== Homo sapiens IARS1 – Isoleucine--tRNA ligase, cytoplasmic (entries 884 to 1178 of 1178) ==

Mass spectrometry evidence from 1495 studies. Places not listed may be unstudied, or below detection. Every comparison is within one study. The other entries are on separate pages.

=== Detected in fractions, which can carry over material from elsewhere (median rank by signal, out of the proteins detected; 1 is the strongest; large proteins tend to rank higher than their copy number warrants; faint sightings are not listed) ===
  RS4;11 cells, cell surface [no. 220 of 2600 (1 study)]
  MM.1S cells, cell surface [no. 230 of 2900 (1 study)]
  trophectoderm stem cells, nanovesicles [no. 200 of 2100 (1 study)]
  HEK293F cells, cytoplasm [no. 330 of 5700 (1 study)]
  KM12L4a cells, culture medium [no. 230 of 2700 (1 study)]
  NCI-H358 cells in decellularized lung scaffold, extracellular matrix extract (Homo sapiens with Rattus norvegicus) [no. 240 of 3000 (1 study)]
  H1299 cells, nuclear inclusions [no. 250 of 3300 (1 study)]
  virions (Zaire ebolavirus with Homo sapiens) [no. 250 of 3300 (1 study)]
  retinal pigment epithelium, mitochondria-enriched fraction [no. 280 of 4100 (1 study)]
  colorectal cancer cell lines, culture medium [no. 280 of 4100 (1 study)]
  K562 cells, lysosomal insoluble fraction [no. 260 of 3600 (1 study)]
  HEK293T cells, extracellular vesicles [no. 210 of 2300 (4 studies, 140 to 540)]
  cancer-associated fibroblasts, culture medium [no. 280 of 4100 (1 study)]
  foreskin fibroblasts, cytoplasm [no. 350 of 5900 (1 study)]
  JEG-3 cells, extracellular vesicles (Homo sapiens with Zika virus) [no. 180 of 1600 (1 study)]
  lung cancer cell lines, culture medium [no. 300 of 4100 (1 study)]
  BLaER1 cells, chromatin [no. 330 of 4800 (1 study)]
  brain microvascular endothelial cells, extracellular vesicles [no. 200 of 1500 (1 study)]
  BV-173 cells, cell surface [no. 250 of 2500 (1 study)]
  REH cells, cell surface [no. 240 of 2300 (1 study)]
  pancreatic cancer cell lines, culture medium [no. 270 of 2900 (2 studies, 240 to 310)]
  LAPC-4 cells, extracellular vesicles [no. 380 of 5600 (1 study)]
  HCT116 cells, extracellular vesicles [no. 220 of 1800 (1 study)]
  SEM cells, cell surface [no. 260 of 2400 (1 study)]
  H2228 cells, culture medium [no. 190 of 1300 (1 study)]
  engineered vascular tissue, ECM-enriched extract (guanidine) [no. 470 of 7800 (1 study)]
  keratinocytes, integrin adhesion complexes [no. 200 of 1500 (1 study)]
  brain microvascular endothelial cells, extracellular vesicles (Homo sapiens with Escherichia coli) [no. 190 of 1200 (1 study)]
  COLO 205 cells, extracellular vesicles [no. 250 of 2100 (1 study)]
  U2OS cells, mitochondria [no. 260 of 2100 (1 study)]
  AGS cells, extracellular vesicles (Homo sapiens with Helicobacter pylori) [no. 220 of 1600 (1 study)]
  fetal cortex cerebroids, insoluble extracellular matrix fraction [no. 280 of 2500 (1 study)]
  plasma cells, cell surface [no. 340 of 3500 (1 study)]
  HEK293 cells, chromatin [no. 390 of 4500 (1 study)]
  TOM-1 cells, cell surface [no. 290 of 2300 (1 study)]
  iPSC-derived cardiac fibroblast matrix, decellularized extracellular matrix [no. 460 of 5700 (1 study)]
  LoVo cells, extracellular vesicles [no. 270 of 2000 (1 study)]
  BxPC-3 cells, extracellular vesicles (Homo sapiens with Rattus norvegicus) [no. 200 of 960 (1 study)]
  HEK293F cells, sucrose cushion pellet [no. 290 of 2000 (1 study)]
  MEG-01 cells, secretome [no. 320 of 2300 (1 study)]
  SHEP21N cells, membranes [no. 370 of 3200 (1 study)]
  OE21 cells, culture medium [no. 230 of 1200 (1 study)]
  RPE1 cells, DNA-protein cross-links [no. 310 of 2200 (1 study)]
  PLB-985 cells, extracellular vesicles [no. 260 of 1500 (1 study)]
  fibroblasts, organelles [no. 550 of 6700 (1 study)]
  fibroblasts, organelles (Homo sapiens with Murine respirovirus) [no. 550 of 6700 (1 study)]
  KE-37 cells, centrosomes [no. 370 of 3000 (1 study)]
  16HBE14o- cells, extracellular vesicles [no. 200 of 830 (1 study)]
  HCT116 cells, membranes [no. 380 of 3100 (2 studies, 150 to 620)]
  RKO cells, culture medium [no. 320 of 2200 (1 study)]
  HEK293F cells, cytosol [no. 380 of 2900 (1 study)]
  PC-3 cells, membranes [no. 480 of 4600 (1 study)]
  virions (Human betaherpesvirus 5 with Homo sapiens) [no. 340 of 2300 (2 studies, 290 to 400)]
  Expi293F cells, extracellular vesicles [no. 380 of 2900 (1 study)]
  MT-2 cells, culture medium (Homo sapiens with human T-lymphotropic virus 1) [no. 210 of 830 (1 study)]
  MCF-7 cells, extracellular vesicles [no. 330 of 2100 (3 studies, 97 to 610)]
  Huh7 cells, culture medium [no. 270 of 1400 (1 study)]
  H1975 cells, culture medium [no. 250 of 1200 (1 study)]
  SW480 cells, extracellular vesicles [no. 330 of 2000 (1 study)]
  glioblastoma cells, culture medium [no. 360 of 2300 (2 studies, 220 to 500)]
  KG-1a cells, SMA-resistant membranes [no. 390 of 2700 (1 study)]
  breast fibroblasts, extracellular vesicles [no. 260 of 1100 (1 study)]
  pancreatic stellate cells, culture medium [no. 350 of 2100 (1 study)]
  PLB-985 cells, extracellular vesicles (Homo sapiens with Aspergillus fumigatus) [no. 300 of 1500 (1 study)]
  MOLM-13 cells, mitochondria [no. 360 of 2100 (1 study)]
  HCT116 cells, nucleus [no. 460 of 3500 (3 studies, 420 to 770)]
  brain microvessels, microvessels [no. 310 of 1600 (1 study)]
  pancreatic cancer cells, culture medium [no. 280 of 1300 (1 study)]
  A549 cells, early endosomes (Homo sapiens with Influenza A virus) [no. 670 of 7400 (1 study)]
  HCT116 cells, culture medium [no. 390 of 2400 (1 study)]
  apoptotic bodies, extracellular vesicles [no. 390 of 2200 (1 study)]
  CD4+ T cells, extracellular vesicles [no. 270 of 1000 (1 study)]
  pancreatic cancer stem cells, culture medium [no. 320 of 1400 (1 study)]
  engineered vascular tissue, soluble extract [no. 790 of 8100 (1 study)]
  cancer-associated myofibroblasts, culture medium [no. 280 of 1000 (1 study)]
  SH-SY5Y cells, mitochondria [no. 480 of 3000 (1 study)]
  trophectoderm stem cells, extracellular vesicles [no. 420 of 2300 (1 study)]
  HIPEC cells, extracellular vesicles (Homo sapiens with Human betaherpesvirus 5) [no. 420 of 2300 (1 study)]
  N/TERT keratinocytes, cell surface [no. 480 of 2800 (1 study)]
  HepG2 cells, mitochondria [no. 370 of 1700 (1 study)]
  HL-60 cells, nucleus [no. 330 of 1300 (1 study)]
  NCI-H358 tumoroids, extracellular matrix extract [no. 460 of 2500 (1 study)]
  breast adipose tissue, extracellular vesicles [no. 440 of 2300 (1 study)]
  vascular smooth muscle cells, extracellular vesicles [no. 590 of 3900 (1 study)]
  BEAS-2B cells, cytoplasm [no. 590 of 3800 (1 study)]
  U2OS cells, mitochondria-enriched membranes [no. 600 of 3900 (1 study)]
  SK-BR-3 cells, membranes [no. 480 of 2500 (1 study)]
  IMR-90 cells, soluble fraction [no. 820 of 7100 (1 study)]
  HT-29 cells, culture medium [no. 460 of 2200 (1 study)]
  naive pluripotent stem cells, chromatin [no. 740 of 5600 (1 study)]
  pancreatic cancer cell lines, nucleus [no. 520 of 2800 (1 study)]
  MDA-MB-231 cells, cytosol [no. 650 of 4200 (1 study)]
  AGS cells, extracellular vesicles [no. 380 of 1400 (1 study)]
  COLO 205 cells, culture medium [no. 480 of 2200 (1 study)]
  A549 cells, late endosomes (Homo sapiens with Influenza A virus) [no. 880 of 7200 (1 study)]
  myotubes, culture medium [no. 520 of 2500 (1 study)]
  U937 cells, culture medium [no. 480 of 2100 (1 study)]
  HT-29 cells, extracellular vesicles [no. 500 of 2300 (1 study)]
  HUVEC, extracellular matrix deposit [no. 430 of 1700 (1 study)]
  myeloma plasma cells, cell surface [no. 480 of 2000 (1 study)]
  HEK293 cells, mitochondria [no. 600 of 3100 (6 studies, 320 to 1200)]
  AC16 cells, extracellular vesicles [no. 480 of 2000 (1 study)]
  U2OS cells, nucleus [no. 600 of 3100 (1 study)]
  lung adenocarcinoma cell lines, membranes [no. 510 of 2200 (1 study)]
  SW480 cells, culture medium [no. 510 of 2200 (1 study)]
  HUVEC, culture medium [no. 610 of 3100 (1 study)]
  HIPEC cells, extracellular vesicles [no. 530 of 2200 (1 study)]
  angular gyrus, Sarkosyl-soluble fraction [no. 710 of 4000 (1 study)]
  angular gyrus, sarkosyl-insoluble fraction [no. 970 of 7500 (1 study)]
  T47D cells, mitochondria [no. 510 of 2100 (1 study)]
  PANC-1 cells, extracellular vesicles [no. 570 of 2500 (1 study)]
  cerebral cortex, synaptoneurosomes [no. 850 of 5400 (1 study)]
  LoVo cells, culture medium [no. 540 of 2100 (1 study)]
  Jurkat cells, nucleus [no. 510 of 1900 (1 study)]
  Ewing sarcoma xenograft tumors, plasma membrane (Homo sapiens with Mus musculus) [no. 500 of 1800 (1 study)]
  fetal cortex cerebroids, cellular CHAPS-soluble fraction [no. 620 of 2700 (1 study)]
  HEK293 cells, Sarkosyl-soluble fraction [no. 690 of 3300 (1 study)]
  HEK293 cells, nucleoplasm [no. 760 of 4000 (1 study)]
  HBEC34-KT cells, culture medium [no. 870 of 5000 (1 study)]
  U2OS cells, microtubule-enriched residue [no. 660 of 2800 (1 study)]
  LS1034 cells, culture medium [no. 930 of 5700 (1 study)]
  HEK293F cells, nucleus [no. 900 of 5100 (1 study)]
  DOK cells, migrasomes [no. 600 of 2300 (1 study)]
  K562 cells, lysosomes [no. 770 of 3700 (1 study)]
  SK-N-BE(2)-C cells, plasma membrane [no. 900 of 4900 (1 study)]
  HEK293F cells, microsomes [no. 770 of 3500 (1 study)]
  bronchial epithelial cells, mucus [no. 820 of 4000 (1 study)]
  iPSC-derived astrocytes, extracellular vesicles [no. 680 of 2700 (1 study)]
  MIA PaCa-2 cells, culture medium [no. 680 of 2600 (2 studies, 640 to 730)]
  HEK293 cells, culture medium [no. 680 of 2500 (1 study)]
  KBM-7 cells, chromatin [no. 800 of 3200 (1 study)]
  liver, microsomes [no. 880 of 3800 (1 study)]
  fibroblasts, nucleus (Homo sapiens with Murine respirovirus) [no. 1200 of 6600 (1 study)]
  nasal epithelial cells, mucus [no. 920 of 4000 (1 study)]
  fibroblasts, nucleus [no. 1200 of 6600 (1 study)]
  IMR-5 cells, plasma membrane [no. 1000 of 4500 (1 study)]
  16HBE14o- cells, microvesicles [no. 930 of 3800 (1 study)]
  NCCIT cells, membranes [no. 880 of 3400 (1 study)]
  cerebral cortex, microvessels [no. 1200 of 6100 (1 study)]
  foreskin fibroblasts, nucleus [no. 1100 of 4500 (1 study)]
  ASC52telo cells, extracellular vesicles [no. 1000 of 3700 (1 study)]
  NLF cells, plasma membrane [no. 1100 of 4300 (1 study)]
  16HBE14o- cells, microvesicles (Homo sapiens with Mycobacteroides abscessus) [no. 1200 of 4500 (1 study)]
  SH-SY5Y cells, plasma membrane [no. 1200 of 4600 (1 study)]
  NBL-S cells, plasma membrane [no. 1200 of 4800 (1 study)]
  RPE1 cells, chromatin [no. 1200 of 4600 (1 study)]
  glioblastoma cells, mitochondria-associated membranes [no. 1700 of 7500 (1 study)]
  neuroblastoma xenograft, plasma membrane [no. 1300 of 4300 (1 study)]
  rhabdomyosarcoma cells, membranes [no. 1300 of 4500 (1 study)]
  MDA-MB-231 cells, nucleus [no. 1400 of 4600 (1 study)]
  NB-EBC1 cells, plasma membrane [no. 1500 of 5000 (1 study)]
  spinal cord, synaptoneurosomes [no. 1600 of 5500 (1 study)]

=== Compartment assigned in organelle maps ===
  cytosol [U2OS cells, THP-1 cells]
  dense cytosol [MRC-5 cells, fibroblasts]
  proteasome [iPSC-CMs, A549 cells]

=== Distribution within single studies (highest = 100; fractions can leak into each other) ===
  induced pluripotent stem cells 100, cortical neurons 40, neural progenitor cells 32
  RKO cells 100, induced pluripotent stem cells 56, HT-29 cells 44
  A-498 cells 100, ACHN cells 91, Caki-2 cells 58, Caki-1 cells 56, down to ECRF24 cells 50
  MV4-11 cells 100, MOLM-13 cells 94, Kasumi-1 cells 94, HL-60 cells 91, down to PL-21 cells 40
  A375 cells 100, SH-4 cells 57, G-361 cells 56, SK-MEL-3 cells 43, down to RPMI-7951 cells 41
  K562 cells 100, NCI-H1975 cells 90, Jurkat cells 75, BLM cells 70, down to A431 cells 41
  Panc 10.05 cells 100, AsPC-1 cells 71, MIA PaCa-2 cells 69, HPAC cells 63, down to PANC-1 cells 48
  SNU-387 cells 100, HuH-1 cells 95, SNU-182 cells 92, PLC/PRF/5 cells 91, down to PH5CH-LTm cells 48
  astrocytes 100, GIN8 cells 89, GIN28 cells 63, GIN31 cells 47
  GIN8 cells membranes 100, astrocytes membranes 90, GIN28 cells membranes 85, GIN31 cells membranes 45
  A2780 cells 100, OVSAHO cells 83, IGROV1 cells 68, NIH:OVCAR-3 cells 63, down to JHOC-5 cells 42
  fractions of neural stem cells: cytosol 100, whole 86, nucleus 28
  T47D cells mitochondria 100, MDA-MB-231 cells mitochondria 23, MCF-12F cells mitochondria 22
  fractions of HEK293T cells: microsomes 100, whole 60, REEP5-positive ER membrane vesicles 28
  fractions of HEK293T cells: microsomes 100, whole 65, SEC61b-positive ER membrane vesicles 57
  fractions of MDA-MB-231 cells: small extracellular vesicles 100, blebbisomes 38, motile vesicles 24, large extracellular vesicles 15

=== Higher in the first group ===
  actinomycin D + nutlin-3a vs untreated [human A549 lung carcinoma cells (lysate)]: 1.7-fold (n=3)
  adrenocortical tumour vs normal adrenal tissue [adrenal gland tissue from children]: 1.6-fold (n=32)
  EBV infection (2 days) vs uninfected [primary B cells isolated from human peripheral blood and cultured]: 1.6-fold (n=3)
  EBV infection (4 days) vs uninfected [primary B cells isolated from human peripheral blood and cultured]: 2-fold (n=3)
  EBV infection (7 days) vs uninfected [primary B cells isolated from human peripheral blood and cultured]: 1.8-fold (n=3)
  EBV infection (14 days) vs uninfected [primary B cells isolated from human peripheral blood and cultured]: 1.9-fold (n=3)
  EBV infection (28 days) vs uninfected [primary B cells isolated from human peripheral blood and cultured]: 1.8-fold (n=3)
  bone marrow (immature) reticulocytes vs circulating reticulocytes [human bone marrow reticulocytes vs human circulating reticulocytes isolated from peripheral blood]: 18-fold (n=4)
  triple-negative breast tumor vs matched adjacent non-tumor tissue [surgically resected breast tissue from patients with triple-negative breast cancer]: 2-fold (n=9)
  SARS-CoV-2 infection (24 h) vs mock [human Calu-3 cells]: 1.6-fold (n=3)
  48 h after BCR stimulation vs before stimulation [primary chronic lymphocytic leukemia B cells from peripheral blood of patients, cultured ex vivo]: 2.3-fold (n=6)
  96 h after BCR stimulation vs before stimulation [primary chronic lymphocytic leukemia B cells from peripheral blood of patients, cultured ex vivo]: 2.9-fold (n=6)
  colorectal adenocarcinoma vs matched benign colonic mucosa [colorectal adenocarcinoma tissue of colorectal cancer patients vs colonic mucosa of colorectal cancer patients]: 1.6-fold (n=15)
  MG132 vs DMSO in cysteine-free medium [human HEK293T cells]: 1.6-fold (n=4)
  10 µM tebufenpyrad vs DMSO solvent control, 24 h [culture medium of differentiated human HepaRG cells]: 2.4-fold (n=3)
  HNF4A DNA-binding domain deletion vs wild type, at day 16 [immature hepatocytes (day 16 of differentiation) derived from human embryonic stem cells]: 2.2-fold (n=4)
  serum starvation (0.01% FBS, 1 day) vs complete medium [proliferative early-passage human IMR90 lung fibroblasts]: 1.6-fold (n=3)
  differentiation day 4 (96 h) vs proliferating myoblasts (day -1) [immortalized human KM155C25 skeletal muscle satellite cells]: 1.4-fold (n=3)
  hepatocellular carcinoma tumor vs adjacent non-tumor tissue [liver tissue from patients with hepatocellular carcinoma]: 1.6-fold (n=124)
  severe alcohol-related hepatitis vs healthy liver [RIPA-soluble protein fraction of human liver tissue]: 1.5-fold (n=11)
  fibrotic uninvolved airways vs non-fibrotic control airways [airway cells laser-microdissected from human lung tissue sections]: 2.6-fold (n=6)
  fibrotic honeycomb airways vs non-fibrotic control airways [airway cells laser-microdissected from human lung tissue sections]: 3.5-fold (n=6)
  palbociclib (7 days) vs DMSO [serum-free culture medium of human MDA-MB-231 breast cancer cells]: 1.3-fold (n=3)
  TR-57 (150 nM, 48 h) vs DMSO vehicle [human MDA-MB-231 triple-negative breast cancer cells]: 1.5-fold (n=11)
  radioresistant OE33R vs parental radiosensitive OE33P [human OE33 oesophageal adenocarcinoma cells]: 1.5-fold (n=4)
  signet ring carcinoma cells vs non-cancerous epithelial cells [laser-microdissected cells from formalin-fixed prostate tissue of a patient with signet ring cell carcinoma]: 1.8-fold (n=3)
  2 days after wounding vs 1 day after wounding [full-thickness skin biopsies from leg wounds of healthy older adults]: 1.5-fold (n=14)
  7 days after wounding vs 1 day after wounding [full-thickness skin biopsies from leg wounds of healthy older adults]: 1.7-fold (n=14)
  SW620 vs SW480 cells [human SW620 colorectal adenocarcinoma cells vs human SW480 colorectal adenocarcinoma cells]: 1.4-fold (n=3)
  TNF plus cycloheximide (24 h) vs before treatment [culture supernatant of human THP-1 cells]: 1.7-fold (n=4)
  TNF plus Smac mimetic plus IDN-6556 (7 h) vs untreated [culture supernatant of human U937 cells]: 1.7-fold (n=4)

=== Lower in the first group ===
  SARS-CoV-2 infection vs mock [primary human brain astrocytes cultured from healthy cortical tissue]: 1.5-fold (n=3)
  HIV-1 and SARS-CoV-2 co-infection vs mock [primary human brain astrocytes cultured from healthy cortical tissue]: 1.7-fold (n=3)
  24 h after induction vs uninduced, both DMSO vehicle [chromatin fraction of human BLaER1 cells]: 1.7-fold (n=3)
  adipogenic differentiation (14 days) vs undifferentiated [human bone marrow-derived mesenchymal stromal cells expanded in culture]: 1.8-fold (n=5)
  c9+FTLD-TDP vs healthy control [brain tissue from human donors]: 1.8-fold (n=10)
  day 70 vs day 0 of differentiation [human cerebral organoids derived from stem cells]: 1.4-fold (n=4)
  day 120 vs day 0 of differentiation [human cerebral organoids derived from stem cells]: 1.3-fold (n=4)
  cortical organoids (IDMA medium) vs undifferentiated iPSCs [10-week cortical organoids differentiated from human induced pluripotent stem cells vs human induced pluripotent stem cells (UCLiOO017-A-1 line)]: 2.5-fold (n=3)
  cortical organoids (BrainPhys medium) vs undifferentiated iPSCs [10-week cortical organoids differentiated from human induced pluripotent stem cells vs human induced pluripotent stem cells (UCLiOO017-A-1 line)]: 2-fold (n=3)
  3D bioreactor vs 2D plate culture, exomeres [conditioned medium of human DiFi colorectal cancer cells]: 2.9-fold (n=3)
  3D bioreactor vs 2D plate culture, supermeres [conditioned medium of human DiFi colorectal cancer cells]: quantified only in Supermere 2D (n=3)
  neoplastic parenchyma vs histologically healthy acinar parenchyma [microdissected parenchymal regions of pancreas from pancreatic ductal adenocarcinoma patients]: 1.8-fold (n=9)
  chronic heat stress 39 °C for 4 days vs 37 °C, wild type [human HEK293T cells]: 1.6-fold (n=3)
  chronic heat stress 39 °C for 4 days vs 37 °C, Hsp90α knockout [human HEK293T cells]: 1.5-fold (n=3)
  day 12 of hepatogenic differentiation vs day 0 undifferentiated [human induced pluripotent stem cells undergoing hepatogenic differentiation]: 2-fold (n=4)
  day 12 of HC3X differentiation vs day 0 undifferentiated [human induced pluripotent stem cells undergoing hepatogenic differentiation]: 2.4-fold (n=4)
  day 20 of HC3X differentiation vs day 0 undifferentiated [human induced pluripotent stem cells undergoing hepatogenic differentiation]: 3.5-fold (n=4)
  induced hepatocytes vs iPSCs, both control [induced hepatocytes differentiated from human iPSCs in culture vs human induced pluripotent stem cells]: 1.9-fold (n=5)
  Ngn2-induced neurons (18 days) vs hiPSCs [human hiPSC-derived Ngn2-induced neurons vs human hiPSCs]: 2.7-fold (n=2)
  day 4 vs day 0 of neuronal differentiation [H9 human embryonic stem cells differentiating into induced neurons by NGN2 induction]: 1.3-fold (n=2)
  day 6 vs day 0 of neuronal differentiation [H9 human embryonic stem cells differentiating into induced neurons by NGN2 induction]: 1.4-fold (n=2)
  day 8 vs day 0 of neuronal differentiation [H9 human embryonic stem cells differentiating into induced neurons by NGN2 induction]: 1.6-fold (n=2)
  day 10 vs day 0 of neuronal differentiation [H9 human embryonic stem cells differentiating into induced neurons by NGN2 induction]: 1.5-fold (n=2)
  day 12 vs day 0 of neuronal differentiation [H9 human embryonic stem cells differentiating into induced neurons by NGN2 induction]: 1.6-fold (n=2)
  9 days of differentiation vs undifferentiated iPSCs [human iPSC-derived NGN2-induced glial-free excitatory neurons (igNeurons) differentiated from iPSCs]: 2.1-fold (n=3)
  day 40 neurons vs undifferentiated iPSCs [human iPSC-derived NGN2-induced glial-free excitatory neurons (igNeurons) differentiated from iPSCs]: 2.3-fold (n=3)
  pro-fibrotic conditions (no bFGF, higher seeding density) vs control (bFGF) [decellularized extracellular matrix deposited by iPSC-derived cardiac fibroblasts]: 2.2-fold (n=3)
  day 17 of differentiation vs day 0 [human induced pluripotent stem cells differentiated into keratinocytes in culture]: 1.8-fold (n=5)
  day 7 of neuronal differentiation vs undifferentiated iPSCs [human KOLF2.1J iPSCs differentiated into neurons in culture]: 1.7-fold (n=5)
  day 10 of neuronal differentiation vs undifferentiated iPSCs [human KOLF2.1J iPSCs differentiated into neurons in culture]: 1.8-fold (n=5)
  day 14 of neuronal differentiation vs undifferentiated iPSCs [human KOLF2.1J iPSCs differentiated into neurons in culture]: 1.6-fold (n=5)
  day 21 of neuronal differentiation vs undifferentiated iPSCs [human KOLF2.1J iPSCs differentiated into neurons in culture]: 1.6-fold (n=5)
  day 4 of differentiation vs day 0 iPSCs [human Ff-I01 iPSCs differentiated into hepatocyte-like cells in 2D culture]: 1.4-fold (n=2)
  day 7 of differentiation vs day 0 iPSCs [human Ff-I01 iPSCs differentiated into hepatocyte-like cells in 2D culture]: 2.6-fold (n=3)
  day 9 of differentiation vs day 0 iPSCs [human Ff-I01 iPSCs differentiated into hepatocyte-like cells in 2D culture]: 2.2-fold (n=3)
  day 11 of differentiation vs day 0 iPSCs [human Ff-I01 iPSCs differentiated into hepatocyte-like cells in 2D culture]: 2.1-fold (n=3); this study has 3 more such comparisons
  apical-out suspension culture vs Matrigel culture, both in differentiation medium for 6 days [human jejunal enteroids derived from adult stem cells]: 1.6-fold (n=4)
  day 15 of differentiation vs day 0, wild type [human LUHMES cells differentiated towards neurons in culture]: 1.8-fold (n=3)
  CL1-5 cell line vs CL1-0 cell line [membrane proteins from human lung adenocarcinoma cell lines]: 2.6-fold (n=3)
  co-culture with neural progenitor cells vs spheroids alone [human MCF-7 breast cancer cells FACS-sorted from 3D spheroids]: 1.3-fold (n=4)
  wild-type COX4I1 cDNA vs empty vector [mitochondria isolated from COX4I1-knockout human MOLM-13 leukemia cells]: 1.6-fold (n=3)
  IGF1 supplementation vs none, day 5 of differentiation [primary human myotubes differentiated in culture from skeletal muscle myoblasts in serum-free medium]: 1.8-fold (n=4)
  neural progenitor cells vs pluripotent stem cells [neural progenitor cells differentiated from human induced pluripotent stem cells vs human induced pluripotent stem cells]: 3.1-fold (n=6)
  day 120 vs day 40 in hSYN1::dTomato+ neurons [hSYN1::dTomato-positive cells FACS-sorted from telencephalic organoids grown from human H9 dual reporter stem cells]: 1.5-fold (n=3)
  pancreatoblastoma vs normal [formalin-fixed paraffin-embedded pancreas tissue from people]: 2-fold (n=9)
  pancreatic ductal adenocarcinoma vs normal [formalin-fixed paraffin-embedded pancreas tissue from people]: 1.9-fold (n=9)
  pancreatoblastoma vs acinar cell carcinoma [formalin-fixed paraffin-embedded pancreas tissue from people]: 1.8-fold (n=10)
  500 nM brequinar (7 days) vs DMSO [human PaTu-8902 pancreatic cancer cells]: 1.8-fold (n=3)
  5 uM brequinar (7 days) vs DMSO [human PaTu-8902 pancreatic cancer cells]: 1.4-fold (n=3)
  PC3 prostate cancer cells vs benign RWPE-1 cells, both in MEM [human PC3 prostate cancer cells vs human RWPE-1 benign prostate epithelial cells]: 1.5-fold (n=3)
  day 8 vs day 0 of neuronal induction, 2D culture [human ReNcell neural stem cells differentiated into neurons]: 1.5-fold (n=2)
  day 18 vs day 0 of neuronal induction, 2D culture [human ReNcell neural stem cells differentiated into neurons]: 1.4-fold (n=2)
  differentiated vs undifferentiated, wild type [human SH-SY5Y neuroblastoma cells]: 1.7-fold (n=3)
  H2O2 (60 min) vs untreated [chromatin fraction of human U2OS cells]: 1.8-fold (n=4)
  reconditioning with whole blood vs decellularized [tissue-engineered human veins]: 1.4-fold (n=15)

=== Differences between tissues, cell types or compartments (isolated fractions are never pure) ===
  immune-enriched vs tumor-enriched cellular neighborhood [archival FFPE triple-negative breast cancer tissue, laser-microdissected cellular neighborhoods]: 1.9-fold lower (n=4)
  nucleus vs cytosol, resting cells [Homo sapiens CD4+ T cells]: 4-fold lower (n=3)
  membrane/organelle fraction vs cytosol, resting cells [Homo sapiens CD4+ T cells]: 3-fold lower (n=3)
  supermeres vs extracellular vesicle pellet, 2D culture [conditioned medium of human DiFi colorectal cancer cells]: 3.3-fold lower (n=3)
  exomeres vs extracellular vesicle pellet, 3D culture [conditioned medium of human DiFi colorectal cancer cells]: 2.9-fold lower (n=3)
  supermeres vs extracellular vesicle pellet, 3D culture [conditioned medium of human DiFi colorectal cancer cells]: quantified only in EV pellet 3D (n=3)
  fibroblasts vs embryonic stem cells [Homo sapiens]: 1.5-fold lower (n=3)
  nuclear vs cytoplasmic fraction, mock-infected [Homo sapiens foreskin fibroblasts]: 2.6-fold lower (n=3)
  tumor cell regions vs cancer-associated fibroblast regions [Homo sapiens]: 1.7-fold higher (n=3)
  nuclear fraction vs cytoplasmic fraction [Homo sapiens HEK293F cells]: 2.6-fold lower (n=4)
  microsomes vs cell lysate [human HEK293T cells expressing cleavable epitope-tagged REEP5]: 1.5-fold higher (n=3)
  microsomes vs cell lysate [human HEK293T cells expressing cleavable epitope-tagged SEC61b]: 1.5-fold higher (n=3)
  hepatic stellate cells vs hepatocytes [Homo sapiens]: 5.6-fold higher (n=3)
  HepG2 cells vs PH5CH hepatocytes [Homo sapiens]: 1.7-fold higher (n=3)
  liver sinusoidal endothelial cells vs hepatocytes [Homo sapiens]: 4.7-fold higher (n=3)
  MoVes vs small EVs [extracellular vesicles from human MDA-MB-231 breast cancer cells]: 4-fold lower (n=3)
  nucleus vs whole cell input [human neural stem cells]: 3-fold lower (n=4)
  nucleus vs cytosol [human neural stem cells]: 3.7-fold lower (n=4)
  stroma vs tumor epithelium [Homo sapiens]: 1.8-fold lower (n=15)
  PC3 vs 22RV1 cells, both vehicle controls in full medium [Homo sapiens]: 2.1-fold higher (n=2)
  RKO cells vs iPSCs [Homo sapiens]: 1.8-fold higher (n=3)
  small extracellular vesicles vs cell lysate [human SW480 colorectal cancer cells]: 1.9-fold lower (n=3)
  small membrane-bound remnants vs cell lysate [human SW480 colorectal cancer cells]: 3.1-fold higher (n=3)
  small extracellular vesicles vs cell lysate [human SW620 colorectal cancer cells]: 4.5-fold lower (n=3)
  large extracellular vesicles vs cell lysate [human SW620 colorectal cancer cells]: 1.9-fold lower (n=3)
  small membrane-bound remnants vs cell lysate [human SW620 colorectal cancer cells]: 2.7-fold higher (n=3)
  fibroblast-like synoviocytes vs mesenchymal stromal cells [Homo sapiens]: 2-fold lower (n=5)
  white matter vs cortex in control brain [laser-microdissected formalin-fixed post-mortem human brain tissue]: 3.6-fold lower (n=3)

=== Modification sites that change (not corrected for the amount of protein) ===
  K885 acetylation (P41252): HDAC3 knockout with catalytically inactive HDAC3 vs wild type [human HAP1 cells]: 1.4-fold lower (n=3)
  S1047 phosphorylation (P41252): vincristine vs untreated [human BE(2)-C MYCN-amplified neuroblastoma cells]: 3.9-fold higher (n=3)
  S1047 phosphorylation (P41252): activation for 18 h vs unstimulated [human Jurkat T cells]: 1.7-fold higher (n=3)
  S1047 phosphorylation (P41252): cisplatin for 24 h vs untreated, V5-CT45 cells [human OVCAR5 ovarian cancer cells]: 2.7-fold lower (n=4)
  S1047 phosphorylation (P41252): differentiated adipocytes (solvent) vs preadipocytes [differentiated human SGBS adipocytes at day 12 vs human SGBS preadipocytes]: 2.2-fold lower (n=4)
  S1047 phosphorylation (P41252): ionizing irradiation vs untreated, RNA-Bee lysis [human U2OS osteosarcoma cells]: 1.8-fold higher (n=3)
  S1049 phosphorylation (P41252): 2 µM rosiglitazone vs solvent control [differentiated human SGBS adipocytes at day 12]: quantified only in rosiglitazone (n=4)
  S1049 phosphorylation (P41252): differentiated adipocytes (solvent) vs preadipocytes [differentiated human SGBS adipocytes at day 12 vs human SGBS preadipocytes]: quantified only in preadipocytes (n=4)
  S1049 phosphorylation (P41252): additional 10% serum (10 min) vs untreated [human SU-DHL-4 cells]: 440-fold lower (n=4)
  S346 phosphorylation (P41252): 10% serum (10 min) vs untreated [human cardiac myocytes (HCM) in culture]: 7.6-fold lower (n=4)